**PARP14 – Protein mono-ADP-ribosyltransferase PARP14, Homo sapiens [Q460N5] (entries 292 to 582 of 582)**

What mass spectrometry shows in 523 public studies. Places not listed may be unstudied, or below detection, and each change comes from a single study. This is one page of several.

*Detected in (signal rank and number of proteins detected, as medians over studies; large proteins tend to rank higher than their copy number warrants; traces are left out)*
osteosarcoma cells — #3800 of 7100 (1 study)
HCT116 cells — #3800 of 7200 (11 studies, middle half 2500 to 3900)
liver metastasis — #3700 of 7000 (1 study)
HAP1 cells — #3800 of 7200 (7 studies, 1400 to 4100)
KM12 cells — #3300 of 5500 (2 studies, 2400 to 4300)
SNU-423 cells — #3700 of 6600 (1 study)
Huh7 cells (Homo sapiens with SARS coronavirus) — #3600 of 6500 (1 study)
Capan-2 cells — #3200 of 4900 (1 study)
A549 cells (Homo sapiens with Human adenovirus C serotype 5) — #3400 of 5600 (1 study)
prostate cancer organoids — #3800 of 7100 (1 study)
vertebra — #3400 of 5700 (1 study)
Ewing sarcoma cells — #3900 of 7300 (1 study)
SK-MEL-147 cells — #4100 of 8000 (1 study)
brain microvascular endothelial cells — #3400 of 5300 (3 studies, 3300 to 4600)
A549 cells — #3900 of 6900 (17 studies, middle half 3000 to 4300)
RS4;11 cells — #3500 of 5800 (1 study)
JHOC-5 cells — #3900 of 6900 (2 studies, 2600 to 5100)
KM12SM cells — #3800 of 6700 (1 study)
bone marrow mesenchymal stromal cells — #3600 of 5800 (1 study)
JJN-3 cells — #4300 of 8400 (1 study)
intestinal organoid monolayers (Homo sapiens with microbial community) — #3700 of 6300 (1 study)
pelvis — #3500 of 5400 (1 study)
lentoid bodies — #4400 of 8700 (1 study)
primary hepatocytes — #3500 of 5400 (2 studies, 3400 to 3600)
OV231 cells — #4000 of 7200 (1 study)
MM6 cells — #3700 of 5900 (1 study)
endothelial colony forming cells — #4400 of 8300 (1 study)
kidney — #3800 of 6400 (1 study)
kidney endothelial cells — #4400 of 8500 (1 study)
MM.1S cells — #4400 of 8300 (1 study)
liver endothelial cells — #4400 of 8400 (1 study)
H441 cells — #4200 of 7700 (2 studies, 4200 to 4300)
A375 cells — #3800 of 6200 (6 studies, 1900 to 5000)
Flp-In 293 cells — #4200 of 7700 (1 study)
pancreas — #3900 of 6300 (2 studies, 3300 to 4500)
RC-K8 cells — #4300 of 7800 (1 study)
Ramos cells — #4000 of 6700 (2 studies, 3900 to 4100)
PL-21 cells — #3700 of 5700 (1 study)
SD-1 cells — #3700 of 5700 (1 study)
skin organoid epidermis — #4200 of 7100 (1 study)
cardiac endothelial cells — #4600 of 8400 (1 study)
SH-SY5Y cells — #4600 of 8400 (1 study)
VL-17A cells — #3900 of 6100 (1 study)
LX-2 cells — #4300 of 7300 (2 studies, 3700 to 4900)
EBC-1 cells — #4300 of 7100 (1 study)
articular chondrocytes — #4300 of 7200 (1 study)
EA.hy926 cells — #4500 of 7900 (2 studies, 4300 to 4700)
lung endothelial cells — #4700 of 8500 (1 study)
PANC-1 cells — #4300 of 7200 (4 studies, 1900 to 4800)
sperm — #4200 of 6800 (2 studies, 2500 to 6000)
enteroids — #4100 of 6300 (1 study)
induced pluripotent stem cells — #4500 of 7700 (4 studies, 2300 to 5600)
aortic endothelial cells — #4800 of 8600 (1 study)
leukemic stem/progenitor cells — #4600 of 7800 (1 study)
adrenal gland — #4300 of 6900 (2 studies)
breast — #4200 of 6600 (2 studies, 3400 to 5100)
hepatic stellate cells — #4200 of 6400 (1 study)
HMC3 cells — #4900 of 8200 (1 study)
HEK293 cells — #4400 of 6600 (7 studies, 1500 to 6000)
germinal vesicle oocytes — #4200 of 6000 (1 study)
SW480 cells — #4800 of 7800 (2 studies, 4000 to 5600)
MEG-01 cells — #4700 of 7300 (2 studies, 4400 to 4900)
SW620 cells — #4500 of 6800 (1 study)
embryoid bodies — #4600 of 7200 (1 study)
brain endothelial cells — #5100 of 8500 (1 study)
blood outgrowth endothelial cells — #5000 of 8300 (1 study)
jejunal enterocytes — #4300 of 6200 (1 study)
HepG2 cells — #5000 of 8200 (6 studies, 540 to 5900)
colon goblet cells — #4500 of 6800 (1 study)
Hep3B2.1-7 cells — #4500 of 6600 (1 study)
iPSC-derived endothelial cells — #4600 of 6700 (1 study)
Huh7 cells — #4900 of 7600 (7 studies, 3700 to 6300)
SW1463 cells — #5400 of 8600 (1 study)
WM239A cells — #5000 of 7200 (1 study)
NCI-H929 cells — #5500 of 8500 (1 study)
embryonic stem cells — #5800 of 9300 (2 studies, 5000 to 6500)
MD55A3 cells — #5300 of 7700 (1 study)
MEL202 R625G-DEG cells — #5500 of 7900 (1 study)
NCI-H660 cells — #6100 of 9500 (1 study)
1321N1 cells — #6500 of 11000 (1 study)

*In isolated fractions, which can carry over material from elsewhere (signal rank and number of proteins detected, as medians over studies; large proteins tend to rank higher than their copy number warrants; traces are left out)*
plasma cells, cell surface — #74 of 3500 (1 study)
fibroblasts, organelles (Homo sapiens with Murine respirovirus) — #120 of 6700 (1 study)
fibroblasts, nucleus (Homo sapiens with Murine respirovirus) — #420 of 6600 (1 study)
fibroblasts, organelles — #560 of 6700 (1 study)
primary NK cells, extracellular vesicles — #370 of 1700 (1 study)
fibroblasts, nucleus — #960 of 6600 (1 study)
fibroblasts, cytosol (Homo sapiens with Murine respirovirus) — #1000 of 5900 (1 study)
PC-3 cells, membranes — #1000 of 4600 (1 study)
metastatic melanoma tissue, extracellular vesicles — #1300 of 6000 (1 study)
fibroblasts, cytosol — #1300 of 6100 (1 study)

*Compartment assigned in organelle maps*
cytoplasm — MRC-5 cells

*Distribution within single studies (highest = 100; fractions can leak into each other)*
HBMEC/ciB cells plasma membrane 100, HBMEC/ciB cells crude membranes 93, hCMEC/D3 cells plasma membrane 29, hCMEC/D3 cells crude membranes 21
HCC1187 cells 100, BT-549 cells 88, HCC70 cells 72, HCC1937 cells 71, down to SK-BR-3 cells 23
Kupffer cells 100, liver sinusoidal endothelial cells 11, hepatocytes 9, hepatic stellate cells 5
foreskin fibroblasts 100, induced pluripotent stem cells 46, embryoid bodies 15
HT-29 cells 100, RKO cells 91, induced pluripotent stem cells 57
SET-2 cells 100, KG-1a cells 77, KG-1 cells 33, Mono-Mac-6 cells 20, down to PLB-985 cells 3
KYSE-270 cells 100, SU.86.86 cells 90, TT cells 25, COR-L24 cells 2
HUVEC 100, iPSC-derived endothelial cells 9, induced pluripotent stem cells 7
CAL-33 cells 100, SK-N-AS cells 71, Jurkat cells 54, HEK293T cells 29
U2OS cells 100, RPE1 cells 82, HCT116 cells 54, HEK293T cells 9
A431 cells 100, SK-MEL-2 cells 54, LPS141 cells 51, Jurkat cells 40, down to NCI-H2030 cells 14
SW1990 cells 100, Panc 10.05 cells 97, HPAC cells 37, PANC-1 cells 32, down to AsPC-1 cells 13
GAMG cells 100, U2OS cells 48, MCF7 cells 24, A549 cells 13, down to LNCaP cells 1
NIH:OVCAR-3 cells 100, A2780 cells 82, KURAMOCHI cells 75, IGROV1 cells 65, down to SK-OV-3 cells 24
MOLM-16 cells 100, NOMO-1 cells 90, K562 cells 34

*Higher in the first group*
NS1 G184R vs NS1 G184 virus (F103/M106 background), in human A549 cells: 1.6× (n=6)
IFNα (500 U/ml, 16 h) vs no IFNα, in V5-EGFP expressing cells, in human A549 cells expressing doxycycline-induced V5-tagged proteins: 41× (n=3)
influenza A virus infection (18 h) vs mock, in human A549 cells: 2.1× (n=3)
wild-type IFN-beta 1x vs mock, in human A549 lung epithelial cells carrying an ISG15-promoter Renilla reporter (AIR cells): 2.9× (n=3)
wild-type IFN-beta 10x vs mock, in human A549 lung epithelial cells carrying an ISG15-promoter Renilla reporter (AIR cells): 5.4× (n=3)
IFN-beta deltaS13 1x vs mock, in human A549 lung epithelial cells carrying an ISG15-promoter Renilla reporter (AIR cells): 4.7× (n=3)
IFN-beta deltaS13 10x vs mock, in human A549 lung epithelial cells carrying an ISG15-promoter Renilla reporter (AIR cells): 5.8× (n=3)
IFN-beta deltaS13 vs wild-type IFN-beta, both at 1x dose, in human A549 lung epithelial cells carrying an ISG15-promoter Renilla reporter (AIR cells): 1.6× (n=3)
nsp15 H235A EndoU mutant vs wild-type SARS-CoV-2 (48 h), in human stem cell-derived lung alveolar type II epithelial cells: 1.9× (n=3)
nsp15 H235A EndoU mutant vs wild-type SARS-CoV-2 (72 h), in human stem cell-derived lung alveolar type II epithelial cells: 1.6× (n=3)
nsp15 K290A EndoU mutant vs wild-type SARS-CoV-2 (72 h), in human stem cell-derived lung alveolar type II epithelial cells: 1.6× (n=3)
TGS1 knockdown vs control shRNA, in human acute myeloid leukaemia cells: 1.6× (n=3)
interferon gamma vs untreated, in cultured human aortic endothelial cells: 6.5× (n=2)
EBV infection (4 days) vs uninfected, in primary B cells isolated from human peripheral blood and cultured: 1.4× (n=3)
EBV infection (7 days) vs uninfected, in primary B cells isolated from human peripheral blood and cultured: 1.4× (n=3)
interferon gamma vs untreated, in human blood outgrowth endothelial cells grown in culture: 7.3× (n=3)
COVID-19 patients vs healthy controls, in high-abundance-protein-depleted serum from adult humans: 1.4× (n=7)
interferon gamma vs untreated, in cultured human brain endothelial cells: 7.3× (n=3)
RS-35d (20 µM, 24 h) vs DMSO vehicle, in human BxPC-3 pancreatic ductal adenocarcinoma cells: 1.9× (n=3)
TNFa-mix vs untreated, in human Caco-2 cells: 10× (n=6)
SARS-CoV-2 infection (24 h) vs mock, in human Caco-2 cells: 1.6× (n=3)
ancestral SARS-CoV-2 (3 days) vs UV-inactivated ancestral virus, in human Calu-3 lung adenocarcinoma cells: 2× (n=3)
ancestral SARS-CoV-2 (3 days) vs not infected, in human Calu-3 lung adenocarcinoma cells: 2.1× (n=3)
alpha variant SARS-CoV-2 (3 days) vs not infected, in human Calu-3 lung adenocarcinoma cells: 2× (n=3)
ancestral SARS-CoV-2 (7 days) vs UV-inactivated ancestral virus, in human Calu-3 lung adenocarcinoma cells: 1.8× (n=3); this study has 2 more such comparisons
interferon gamma vs untreated, in cultured human cardiac endothelial cells: 6.7× (n=3)
colon tumour vs non-tumour mucosa, in extracellular vesicles isolated from the interstitium of human colon tissue: 2.7× (n=10)
colorectal cancer tumor vs adjacent normal tissue, in colon tissue from colorectal cancer patients: 2.3× (n=45)
inflamed Crohn's disease vs non-IBD control, in colon mucosa from surgical resections of humans: 1.9× (n=8)
interferon gamma (600 ng/ml, 48 h) vs DMSO vehicle control, in colorectal cancer patient-derived organoid cells expanded in culture: 4.6× (n=3)
colorectal cancer vs adenoma, in colorectal carcinoma tissue vs colorectal adenoma tissue: 1.5× (n=30)
DRESS vs healthy skin, in pan-cytokeratin-positive keratinocytes laser-microdissected from FFPE skin biopsies of people: 3.5× (n=5)
toxic epidermal necrolysis vs healthy skin, in pan-cytokeratin-positive keratinocytes laser-microdissected from FFPE skin biopsies of people: 4× (n=5)
Sendai virus infection vs uninfected, in subcellular fractions of human fibroblast cells: 1.7× (n=3)
Sendai virus (6 h) vs uninfected, in human fibroblast cells: 1.4× (n=2)
Sendai virus (8 h) vs uninfected, in human fibroblast cells: 2.4× (n=2)
IFNα2a vs untreated, in USP18 knockout, in human HAP1 cells: 12× (n=3)
IFNγ vs untreated, in human HAP1 wild-type cells: 2.4× (n=3)
IFNγ vs untreated, in TAP2 knockout cells, in human HAP1 TAP2 knockout cells: 2.1× (n=3)
auxin-induced UPF1 depletion (24 h) vs DMSO, in human HCT116 cells with auxin-inducible degron-tagged UPF1: 1.6× (n=4)
HCMV infection (48 h) vs mock, in wild-type cells, in human HFF-1 foreskin fibroblasts: 4.6× (n=4)
HCMV infection (72 h) vs mock, in wild-type cells, in human HFF-1 foreskin fibroblasts: 1.8× (n=4)
HCMV infection (48 h) vs mock, in ZAP knockout cells, in human HFF-1 foreskin fibroblasts: 15× (n=4)
HCMV infection (72 h) vs mock, in ZAP knockout cells, in human HFF-1 foreskin fibroblasts: 5.3× (n=4)
MG132 (from 2 h after infection) vs no MG132, in vaccinia virus infection at 12 h, in human HFFF-TERT fibroblasts: 1.5× (n=3)
venetoclax-azacitidine resistant subline vs parental, in human HL-60 acute myeloid leukemia cells: 1.6× (n=4)
50 µM mitragynine (24 h) vs DMSO vehicle, in human HT-29 colorectal adenocarcinoma cells: 1.8× (n=5)
interferon gamma vs untreated, in cultured human umbilical vein endothelial cells: 6.7× (n=3)
induced hepatocytes vs iPSCs, both control, in induced hepatocytes differentiated from human iPSCs in culture vs human induced pluripotent stem cells: 2.5× (n=5)
day 17 of differentiation vs day 0, in human induced pluripotent stem cells differentiated into keratinocytes in culture: 4.2× (n=5)
passage 0 vs day 17 of differentiation, in human induced pluripotent stem cells differentiated into keratinocytes in culture: 2× (n=5)
IFNγ plus LPS (48 h) vs untreated, in macrophages differentiated from human induced pluripotent stem cells: 11× (n=3)
IFNγ plus LPS vs IL-4 (48 h), in macrophages differentiated from human induced pluripotent stem cells: 6.2× (n=3)
day 21 of differentiation vs day 0 iPSCs, in human Ff-I01 iPSCs differentiated into hepatocyte-like cells in 2D culture: 4× (n=3)
CTL019 CAR-T cells (3 days) vs no CAR-T cells, non-targeting control, in human JeKo-1 mantle cell lymphoma cells with CRISPR activation: 3× (n=3)
differentiation day 1 (24 h) vs proliferating myoblasts (day -1), in immortalized human KM155C25 skeletal muscle satellite cells: 1.3× (n=3)
differentiation day 2 (48 h) vs proliferating myoblasts (day -1), in immortalized human KM155C25 skeletal muscle satellite cells: 1.4× (n=3)
differentiation day 3 (72 h) vs proliferating myoblasts (day -1), in immortalized human KM155C25 skeletal muscle satellite cells: 1.6× (n=3)
differentiation day 4 (96 h) vs proliferating myoblasts (day -1), in immortalized human KM155C25 skeletal muscle satellite cells: 2.3× (n=3)
interferon gamma vs untreated, in cultured human liver endothelial cells: 5.2× (n=3)
MALAT1 knockdown vs negative control, in human LM3 hepatocellular carcinoma cells: 1.7× (n=3)
interferon gamma vs untreated, in cultured human lung endothelial cells: 5.2× (n=3)
M1 macrophages vs monocytes, in monocyte-derived myeloid cells from healthy human blood donors vs monocytes from healthy human blood donors: 4.7× (n=3)
IFNγ (250 U/ml, 48 h) vs untreated, in human MD55A3 melanoma cells: 5.1× (n=2)
palbociclib (7 days) vs DMSO, in serum-containing medium, in human MDA-MB-231 breast cancer cells: 1.5× (n=2)
pomalidomide (24 h) vs DMSO, in human MM.1S multiple myeloma cells: 1.4× (n=2)
YKL-06-102 (24 h) vs DMSO, in human MM.1S multiple myeloma cells: 1.3× (n=2)
ALKAL2 (24 h) vs untreated, in human NB1 neuroblastoma cells: 1.4× (n=2)
IFN-γ (24 h) vs no IFN-γ, both with negative control siRNA, in human NCI-H1944 lung adenocarcinoma cells: 1.6× (n=3)
IFN-γ (48 h) vs no IFN-γ, both with negative control siRNA, in human NCI-H1944 lung adenocarcinoma cells: 1.3× (n=3)
IFN-γ (24 h) vs no IFN-γ, both with PTP4A1 siRNA, in human NCI-H1944 lung adenocarcinoma cells: 1.5× (n=3)
sickle cell disease vs healthy, in purified blood neutrophils from humans: 14× (n=4)
HPV8 E7 expression vs empty vector, in human N/TERT keratinocytes grown on fibronectin-coated dishes for 96 h: 1.6× (n=6)
DOT1L inhibitor plus EZH2 inhibitor vs DMSO, in human OCI-Ly18 diffuse large B cell lymphoma cells: 2.3× (n=4)
sotorasib (3 days) vs DMSO, in human pancreatic ductal adenocarcinoma cells: 1.8× (n=3)
day 59 duct-like organoids vs day 13 pancreatic progenitors, in pancreatic cells differentiated in vitro from human embryonic stem cell line HUES8: 1.7× (n=3)
500 nM brequinar (7 days) vs DMSO, in human PaTu-8902 pancreatic cancer cells: 1.4× (n=3)
PC3 prostate cancer cells vs benign RWPE-1 cells, both in MEM, in human PC3 prostate cancer cells vs human RWPE-1 benign prostate epithelial cells: 1.6× (n=3)
ZNF217 knockout vs wild type, in human RC-K8 lymphoma cell clones: 3× (n=4)
48 h after enzymatic dissociation vs undissociated monolayer, in human induced pluripotent stem cell-derived retinal pigment epithelium monolayers: 1.4× (n=3)
palbociclib alone (enlarged) vs palbociclib plus Torin1 for 6 days, in human RPE1 cells arrested in G1 with palbociclib: 1.3× (n=3)
10 µM TBBPA vs DMSO (8 days), in in vitro differentiated human SGBS adipocytes: 2.2× (n=4)
10 µM TCBPA vs DMSO (8 days), in in vitro differentiated human SGBS adipocytes: 1.9× (n=4)
differentiation for 10 days vs undifferentiated, wild type, in human SH-SY5Y neuroblastoma cells: 1.5× (n=3)
500 nM decitabine vs untreated, in human SKOV3-IP1 ovarian cancer cells: 2.3× (n=3)
IFNγ priming vs no priming, both infected with EPEC-0 for 2 h, in human SNU-C5 colorectal cancer cells: 4.2× (n=2)
IFNγ priming vs no priming, both infected with EPEC-1 for 2 h, in human SNU-C5 colorectal cancer cells: 4.1× (n=2)
SW620 vs SW480 cells, in human SW620 colorectal adenocarcinoma cells vs human SW480 colorectal adenocarcinoma cells: 1.5× (n=3)
Semliki Forest virus infection vs mock, in human THP-1 cells: 1.8× (n=4)
interferon alpha (10 ng/mL, 16 h) vs untreated, in human THP-1 monocytic cells: 2.7× (n=3)
LPS (100 ng/ml, 8 h) vs unstimulated, in PMA-differentiated human THP-1 cells expressing dCas9-KRAB (CRISPRi): 9.8× (n=6)
40 nM bis-HTE-dd-cGAMP for 18 h vs untreated, in human THP-1 monocytic cells: 4.5× (n=4)
heat-inactivated MVA (12 h) vs mock-infected (12 h), in PMA-differentiated human THP-1 macrophages: 5.2× (n=2)
LPS + IFNγ (48 h) vs PBS control, in PMA-differentiated human THP-1 macrophages: 9.1× (n=4)
M1-like polarization (IFN-gamma + LPS) vs M0 macrophages, in PMA-differentiated human THP-1 macrophages: 2.4× (n=3)
tRNALeu(TAA) transfection vs no tRNA, both with 100 nM camptothecin, in human TOV-112D ovarian cancer cells treated with transfection reagent: 7.1× (n=3)
2% DMSO vs N2B27 medium without DMSO, in human naive pluripotent stem cells differentiated in 2D culture toward trophectoderm: 1.7×
prostratin vs untreated, in human U1 promonocytic cells latently infected with HIV-1: 1.4× (n=3)
IFN-γ (24 h) vs untreated control at 24 h, in human U-2 OS osteosarcoma cells: 18× (n=3)

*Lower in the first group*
long-term zinc treatment vs untreated, in human 22Rv1 prostate cancer cells: 2.7× (n=3)
22Rv1 prostate cancer cells vs benign RWPE-1 cells, both in MEM, in human 22Rv1 prostate cancer cells vs human RWPE-1 benign prostate epithelial cells: 2.1× (n=3)
dBET6-resistant vs parental, in human A1847 ovarian cancer cells: 3.6× (n=4)
PR8 virus with NS1 F103/M106 infection vs mock, in human A549 cells: 1.9× (n=6)
RTCB knockout vs non-targeting control, both pre-treated with interferon alpha, in human A549 lung adenocarcinoma cells pre-treated with interferon alpha: 1.6× (n=4)
cortical organoids (IDMA medium) vs undifferentiated iPSCs, in 10-week cortical organoids differentiated from human induced pluripotent stem cells vs human induced pluripotent stem cells (UCLiOO017-A-1 line): quantified only in iPSC (n=3)
everolimus vs DMSO, in CT5-3hTERT cancer-associated fibroblast spheroids: 1.7× (n=3)
omipalisib vs DMSO, in CT5-3hTERT cancer-associated fibroblast spheroids: 1.7× (n=3)
embryoid bodies vs iPSCs, in embryoid bodies differentiated from human hi12 iPSCs vs human hi12 induced pluripotent stem cells: 3.1× (n=3)
orthochromatic stage vs polychromatophilic stage, in FACS-sorted erythroid cells from in vitro differentiation of human CD34+ hematopoietic stem and progenitor cells: 1.7× (n=4)
Barrett's esophagus vs normal esophagus, in esophageal biopsies from humans: 8.4× (n=5)
5 µM DDI199 (48 h) vs untreated, in patient-derived GNS166 glioma stem cells: 2.9× (n=3)
5 µM FRB44 vs untreated, in patient-derived GNS166 glioma stem cells cultured as adherent neural stem cell cultures: 1.8× (n=4)
5 µM FRB56 vs untreated, in patient-derived GNS166 glioma stem cells cultured as adherent neural stem cell cultures: 2.1× (n=4)
14 days on 3D PDMS scaffolds vs day 0, in CD34-positive hematopoietic stem cells from mobilized peripheral blood of healthy donors, expanded in vitro: 1.8× (n=4)
acetaminophen plus interleukin-6 vs interleukin-6 alone, in human HepG2 hepatoma cells: 1.6× (n=3)
acetaminophen vs DMSO vehicle, in human HepG2 hepatoma cells: 1.5× (n=3)
vaccinia virus 12 h vs 18 h mock, in human HFFF-TERT fibroblasts: 1.3× (n=3)
vaccinia virus 18 h vs 18 h mock, in human HFFF-TERT fibroblasts: 1.4× (n=3)
MVA infection (12 h) vs mock-infected, in human HFFF-TERT telomerase-immortalised foreskin fibroblasts: 1.4× (n=2)
narciclasine (24 h) vs DMSO, in human HMC3 microglial cells: 1.7× (n=3)
NCGC-6782 (1 µM, 24 h) vs DMSO, in human HT-1080 cells: 1.9× (n=4)
PSTK knockout vs wild type, both treated with BSO, in human HT-1080 cells: 2.1× (n=5)
day 1 vs day 0 of neuronal differentiation, in H9 human embryonic stem cells differentiating into induced neurons by NGN2 induction: 1.4× (n=2)
day 2 vs day 0 of neuronal differentiation, in H9 human embryonic stem cells differentiating into induced neurons by NGN2 induction: 3.5× (n=2)
day 4 vs day 0 of neuronal differentiation, in H9 human embryonic stem cells differentiating into induced neurons by NGN2 induction: 9.4× (n=2)
day 6 vs day 0 of neuronal differentiation, in H9 human embryonic stem cells differentiating into induced neurons by NGN2 induction: 12× (n=2); this study has 3 more such comparisons
day 7 of neuronal induction vs undifferentiated iPSCs, in human iPSC-derived cells carrying doxycycline-inducible NGN2, cultured feeder-free: quantified only in iPSC (n=3)
day 14 of neuronal induction vs undifferentiated iPSCs, in human iPSC-derived cells carrying doxycycline-inducible NGN2, cultured feeder-free: quantified only in iPSC (n=3)
iPSC 201B7 vs parental dermal fibroblasts, in human induced pluripotent stem cells 201B7 vs human dermal fibroblasts HDF1388 in culture: 5.4× (n=3)
day 21 of neuronal differentiation vs undifferentiated iPSCs, in human KOLF2.1J iPSCs differentiated into neurons in culture: 3.9× (n=5)
day 4 of differentiation vs day 0 iPSCs, in human Ff-I01 iPSCs differentiated into hepatocyte-like cells in 2D culture: 2.9× (n=2)
day 7 of differentiation vs day 0 iPSCs, in human Ff-I01 iPSCs differentiated into hepatocyte-like cells in 2D culture: 2.9× (n=3)
day 9 of differentiation vs day 0 iPSCs, in human Ff-I01 iPSCs differentiated into hepatocyte-like cells in 2D culture: 2.2× (n=3)
day 11 of differentiation vs day 0 iPSCs, in human Ff-I01 iPSCs differentiated into hepatocyte-like cells in 2D culture: 1.6× (n=3)
RNF19B activation vs non-targeting control, both after CTL019 CAR-T cells, in human JeKo-1 mantle cell lymphoma cells with CRISPR activation: 1.5× (n=3)
C646 (20 µM) vs DMSO, in human Jurkat T cells: quantified only in DMSO (n=3)
co-culture with MDA-MB-231 cells (24 h, Transwell) vs culture alone, in human MCF7 breast cancer cells: 1.3× (n=3)
long-term estrogen-deprived (LTED) vs parental, both serum-starved and unstimulated, in human MCF7 breast cancer cells: 3.9× (n=3)
long-term estrogen-deprived (LTED) cells in their own estrogen-free medium vs parental cells in normal medium, in human MCF7 breast cancer cells: quantified only in parental (n=3)
long-term estrogen deprivation vs parental regular medium, in human MCF7 breast cancer cells: 4.8× (n=3)
TR-57 (150 nM, 48 h) vs DMSO vehicle, in human MDA-MB-231 triple-negative breast cancer cells: 1.5× (n=11)
WEHI-092 (6 h) vs DMSO, in human MDA-MB-231 breast cancer cells: 1.9× (n=5)
E14 (1 µM, 18 h) vs DMSO, in human MM.1S multiple myeloma cells: 1.9× (n=4)
ALKAL2 with lorlatinib vs ALKAL2 alone, 24 h, in human NB1 neuroblastoma cells: 1.4× (n=2)
vvDD-IL15 vaccinia virus infection vs mock, in human PANC-1 pancreatic carcinoma cells: 1.4× (n=4)
vvDD-IL2 vaccinia virus infection vs mock, in human PANC-1 pancreatic carcinoma cells: 1.4× (n=4)
compound T (48 h) vs DMSO, in human PC3 cells: 2.9× (n=3)
diclofenac (6 h) vs untreated, in primary human hepatocytes in culture: 1.6× (n=3)
interleukin-6 plus diclofenac vs interleukin-6 alone (6 h), in primary human hepatocytes in culture: 1.9× (n=3)
STAU1 knockdown vs control, in human RD embryonal rhabdomyosarcoma cells: 2.4× (n=3)
KSFM vs MEM culture medium in RWPE-1 cells, in human RWPE-1 benign prostate epithelial cells: 1.8× (n=3)
DOT1L inhibitor plus EZH2 inhibitor vs DMSO, in human SU-DHL-6 diffuse large B cell lymphoma cells: 3.5× (n=4)
chronic vs acute stimulation at day 8, in in vitro stimulated primary human T cells: 2.6× (n=3)
2-bromopalmitate vs DMSO vehicle, in PMA-differentiated human THP-1 macrophages stimulated with LPS and IFNγ for 3 h: 1.8× (n=3)
10 µM ALGERNON (72 h) vs untreated, in human U251 glioblastoma cells: 1.7× (n=3)
CPSF6 knockdown vs non-silencing control, both at 37 °C, in human U-2 OS osteosarcoma cells: 1.7× (n=4)
olaparib vs DMSO, both ARH3 knockout with 90 min H2O2, in chromatin fraction of human U2OS ARH3 knockout cells: 1.6× (n=4)

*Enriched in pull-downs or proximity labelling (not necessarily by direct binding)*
IQGAP3 promoter region 1 DNA pull-down vs control pull-down, in biotinylated DNA pull-downs from nuclear extracts of human glioblastoma stem cells: 24× (n=2)
IQGAP3 promoter region 2 DNA pull-down vs control pull-down, in biotinylated DNA pull-downs from nuclear extracts of human glioblastoma stem cells: 24× (n=2)
Af1521 beads vs empty beads, with macrodomain 1 mutant PARP14 expressed, in Af1521 macrodomain pull-downs from human HEK293T cells expressing YFP-PARP14 vs empty control-bead pull-downs from human HEK293T cells expressing YFP-PARP14: 4.8× (n=5, technical repeats)
1 µM XO44 probe vs no probe (DMSO only), in XO44 probe pull-downs from human MV4-11 cells: quantified only in Probe only (n=2)
NS2A BioID vs negative control, in BioID proximity-labelled proteins from human T-REx HEK293 cells: 8.5× (n=3)
YFP-PML pull-down vs wild-type control pull-down, both untreated, in anti-GFP nanobody pull-downs from nuclear extracts of human U2OS cells: quantified only in YFP-PML untreated (n=4)
G3BP1-APEX vs NES-APEX pull-down, both with DMSO and arsenate stress, in streptavidin pull-downs of APEX-biotinylated proteins from tetracycline-induced human U2OS cells under sodium arsenate stress: 3.3× (n=3)
G3BP1-APEX vs NES-APEX pull-down, both with QUMA-1 and arsenate stress, in streptavidin pull-downs of APEX-biotinylated proteins from tetracycline-induced human U2OS cells under sodium arsenate stress: 2.6× (n=4)
MX2-TurboID fusion vs TurboID released from MX2 (T2A control), no interferon, in streptavidin pull-downs of biotinylated proteins from human U87-MG cells expressing doxycycline-induced MX2 constructs with TurboID: 2.8× (n=4)

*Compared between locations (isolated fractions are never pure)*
fibroblasts vs iPSCs, in Homo sapiens: 2× higher (n=3)
foreskin fibroblasts vs HS980 embryonic stem cells, in Homo sapiens: 1.4× higher (n=3)
HBMEC/ciB vs hCMEC/D3 plasma membrane, in Homo sapiens plasma membrane: 3.5× higher (n=3)
HCT116 vs HCT15 cells, both with BSA vehicle, in Homo sapiens: 3.2× lower (n=6)
HT-29 cells vs iPSCs, in Homo sapiens: 1.7× higher (n=3)
HUVECs vs iPSCs, in Homo sapiens: 12× higher (n=3)
KURAMOCHI vs OVSAHO cells, in Homo sapiens: 2× higher (n=6)
KURAMOCHI vs CAOV3 cells, in Homo sapiens: 1.6× higher (n=6)
RKO cells vs iPSCs, in Homo sapiens: 1.6× higher (n=3)

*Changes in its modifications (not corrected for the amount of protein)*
K459 GlyGly(K) remnant of ubiquitin and ISG15 conjugation (Q460N5): ISG15 knockdown vs control, in lipid droplets isolated from oleic acid-treated, Mycobacterium tuberculosis-infected human THP-1 macrophages: quantified only in ISG15 knockdown (n=3)
S1396 phosphorylation (Q460N5): 10% serum (10 min) vs untreated, in human ML-1 cells: 2.6× higher (n=4)
S1403 phosphorylation (Q460N5): 10% serum (10 min) vs untreated, in human cardiac myocytes (HCM) in culture: 2.6× lower (n=4)
S1411 phosphorylation (Q460N5): vvDD-IL2 vaccinia virus infection vs mock, in human PANC-1 pancreatic carcinoma cells: 2.4× lower (n=4)
S33 phosphorylation (Q460N5): long-term estrogen-deprived (LTED) vs parental, both serum-starved and unstimulated, in human MCF7 breast cancer cells: 3.6× lower (n=3)
S33 phosphorylation (Q460N5): vvDD-IL2 vaccinia virus infection vs mock, in human PANC-1 pancreatic carcinoma cells: 1.5× lower (n=4)
S33 phosphorylation (Q460N5): DYRK1A(WT)-SFB overexpression vs parental, in human RPE-1 retinal pigment epithelial cells: 1.6× lower (n=4)
S33 phosphorylation (Q460N5): kinase-dead DYRK1A(K188R)-SFB vs wild-type DYRK1A-SFB overexpression, in human RPE-1 retinal pigment epithelial cells: 2.2× higher (n=4)
S444 phosphorylation (Q460N5): 10% serum (10 min) vs untreated, in human ML-1 cells: 4.2× lower (n=4)
S50 phosphorylation (Q460N5): MRTX1257 (24 h) vs DMSO, in human NCI-H358 lung cancer cells: 2.6× lower (n=4)